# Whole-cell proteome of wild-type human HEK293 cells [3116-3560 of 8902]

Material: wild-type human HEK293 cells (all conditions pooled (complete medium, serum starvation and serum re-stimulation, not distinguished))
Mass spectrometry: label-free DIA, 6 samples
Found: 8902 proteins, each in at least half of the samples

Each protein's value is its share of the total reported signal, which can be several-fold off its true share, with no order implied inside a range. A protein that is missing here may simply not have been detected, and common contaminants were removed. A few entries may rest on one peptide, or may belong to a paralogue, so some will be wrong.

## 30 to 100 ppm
AASS
ABCB10
ABCC5
ABCF3
ACAD11
ACADS
ACOT8
ACTR5
ADAMTS1
ADPGK
AGTRAP
AHCYL2
AKT1
AKT1S1
ALG2
ANKRD26
ANLN
AP1S2
APOBEC3C
APOE
APPL1
ARFGAP2
ARFIP2
ARHGAP35
ARID4A
ARL15
ARL2
ARPC1B
ASCC1
ASIC1
ASRGL1
ATAD2
ATF7IP
ATG3
ATG9A
ATP6V0A2
ATP9B
ATR
BAG5
BBS1
BCAT1
BCORL1
BCS1L
BEND3
BLOC1S3
C1D
CAAP1
CACHD1
CALCOCO1
CASP8
CCDC174
CCDC22
CCDC6
CCDC91
CCNB1
CD46
CDCA5
CDCA8
CDCP1
CDIP1
CDKN2A
CDKN2AIP
CENPB
CHCHD1
CHD2
CHD8
CHMP1A
CHMP3
CIP2A
CIZ1
CKAP2
CLCC1
CLK3
CLPTM1L
CMTM6
CNOT10
CNOT3
CNTN1
COASY
COMMD4
COPS5
COPS7B
COX17
CPE
CRISPLD1
CRK
CTSL
CUL2
DAB2
DAG1
DBNL
DBR1
DCAF1
DCAF8
DCK
DCP2
DCUN1D4
DDAH2
DFFA
DHX16
DMXL1
DNAH11
DNAJC2
DROSHA
DSN1
DST
DUSP11
DYM
ECD
ECHDC1
EDEM3
EHMT2
EMC10
EMSY
ENDOG
EPHA2
EPN1
EPN2
ERC1
ERCC2
ERGIC3
ERLIN1
ERO1B
EXOC7
FADS1
FAM114A2
FAM234B
FANCD2
FBN2
FDX1
FKBP7
FLNC
FSD1
FTSJ1
GAA
GADD45GIP1
GAN
GATD1
GCLM
GET4
GHDC
GK
GLRX
GMDS
GNAQ
GOLPH3L
GOSR1
GPATCH1
GPBP1L1
GPX1
GRAMD1A
GRHPR
GRPEL2
GSPT2
GSTCD
GTF2F2
GTF2H3
GTPBP1
GTPBP3
GYS1
H1-3
HARS2
HAUS8
HCFC2
HELZ
HERC5
HGS
HINT3
HMOX2
HPS5
HYPK
ICE1
IFNGR1
IFT56
IGSF3
ILVBL
INPPL1
INTS10
INTS11
INTS12
INTS14
INTS6
IPO8
ISG20L2
ISOC2
ISY1
ITFG1
ITGA2
ITGA6
ITGAV
JAG1
JTB
KAT2B
KAT7
KCTD3
KDM5A
KIAA1191
KIF13B
KIF18B
KIF1C
KIF3A
KIF5A
KIFC1
KIN
KYAT3
L1RE1
LACTB2
LAMA1
LANCL2
LNPEP
LRATD2
LSM14A
LUM
MACROD1
MAD2L2
MAGT1
MAIP1
MAP1B
MAPRE2
MAX
MCAM
MCAT
MCM3AP
MED12
MED13L
MED14
MET
MGA
MGAT1
MIOS
MIPEP
MLYCD
MMAB
MME
MON2
MORF4L1
MOSPD2
MRGBP
MRI1
MRPL19
MRPL2
MRPL23
MRPL27
MRPL54
MRPS24
MRPS34
MVB12A
MYCBP2
NAA25
NAA40
NAT14
NCOA6
NDUFA7
NDUFB1
NDUFC2
NDUFS6
NFYC
NISCH
NMD3
NR2F6
NSMCE3
NT5C2
NTMT1
NUBP1
NUBP2
NUDCD1
NUFIP2
OGFOD1
OR1D4/OR1D5
OSGEP
OSTF1
OXA1L
PALD1
PALS1
PAPSS2
PARD6G
PAXIP1
PDCL
PDE6D
PDPR
PEX5
PHF10
PHF20L1
PHF23
PHRF1
PICALM
PIH1D1
PKN3
PLPBP
POGLUT2
POLA1
POLR3B
POM121C
POMP
PPFIA1
PPP1R7
PPP3CA
PPP4R2
PPP4R3A
PRCC
PRIM2
PRKCA
PRKD1
PSME2
PSMF1
PTGES2
PTGFRN
PTGR1
PTRH2
QSOX2
RAB4A
RAF1
RAP1GDS1
RAP2B
RBFOX2
RBMX2
RBPJ
RCOR1
REEP4
RELN
RIC8A
RIC8B
RIMOC1
RIOX2
ROCK1
RPF1
RPP40
RPS27L
RRAGA
RSRC1
RTL8C
RUFY1
SCARB1
SDCCAG8
SENP1
SERINC3
SETD1A
SETD3
SFXN3
SHOC2
SKIC2
SLC17A5
SLC25A22
SLC38A1
SLC4A1AP
SLFN11
SLU7
SMAD4
SMG8
SMPD4
SMYD5
SNAP23
SNX6
SORBS3
SORD
SPAG5
SPC25
SPG21
SPICE1
SPNS1
SPR
SREK1
SRP19
SSR3
STAG1
STK4
STX8
SYF2
SYNE2
SYTL4
TAF1
TAF9
TAOK1
TASOR2
TATDN1
TAX1BP3
TBCB
TBCD
TBCE
TBL1XR1
TBL2
TFB1M
THBS1
TMA16
TMEM184C
TMEM19
TMEM214
TMEM65
TMEM87A
TMEM97
TNFRSF10A
TNIP1
TNPO3
TOPBP1
TPM1
TPMT
TRAPPC5
TRIM26
TRIM27
TRIM66
TRMT2A
TRPS1
TRUB1
TSG101
TSPAN6
TST
TUBGCP2
TWF2
TXLNG
TXNDC9
TYK2
TYMS
UAP1L1
UBA5
UBE2Z
UBE3C
UBE4A
UBFD1
UBP1
UBQLN4
UHRF2
UPF3B
USP11
USP33
UTP25
VAC14
VAMP2
VPS25
VPS33B
VPS51
WASF2
WASH3P/WASH2P
WWP1
XPNPEP1
XPO6
YIPF4
ZFC3H1
ZFHX4
ZGPAT
ZNF106
ZNF148
ZNF598
ZNF644
ZNF706
ZNF768